## Kidney metabolites in 24- versus 3-month-old female C57BL/6NCrl mice

Whole kidneys were collected from female C57BL/6NCrl mice at 24 and 3 months of age. They were snap-frozen and analysed by targeted triple-quadrupole LC-MS/MS in negative ion mode. The study compared how metabolism ages across twelve organs in both sexes.

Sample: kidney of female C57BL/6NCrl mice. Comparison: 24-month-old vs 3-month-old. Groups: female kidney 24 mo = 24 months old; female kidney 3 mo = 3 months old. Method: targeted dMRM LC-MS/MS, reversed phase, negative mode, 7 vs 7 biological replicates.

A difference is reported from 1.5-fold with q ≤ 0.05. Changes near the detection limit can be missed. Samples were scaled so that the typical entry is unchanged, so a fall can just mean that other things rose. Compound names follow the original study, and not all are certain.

Of 130 compounds compared, 3 were higher and 7 lower in “female kidney 24 mo” than in “female kidney 3 mo”.

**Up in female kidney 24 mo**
Quinolinic acid: 2.4x, 7/7 agree
cAMP: 1.7x, 7/7 agree
Allantoin: 1.7x, 7/7 agree

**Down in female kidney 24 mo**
Phosphoenolpyruvic acid: 2.7x, 7/7 agree
5-Phosphomevalonic acid: 1.8x, 7/7 agree
Adenylosuccinic acid: 1.6x, 7/7 agree
Phosphoserine: 1.6x, 7/7 agree
Coenzyme A: 1.6x, 7/7 agree
Xanthosine: 1.5x, 7/7 agree
2-Phosphoglyceric acid: 1.5x, 7/7 agree

Old kidneys have more quinolinic acid, a kynurenine-pathway product that feeds NAD+ synthesis. They also have more allantoin, a marker of oxidation of uric acid. Glycolytic intermediates (phosphoenolpyruvate, 2-phosphoglycerate) and coenzyme A are lower.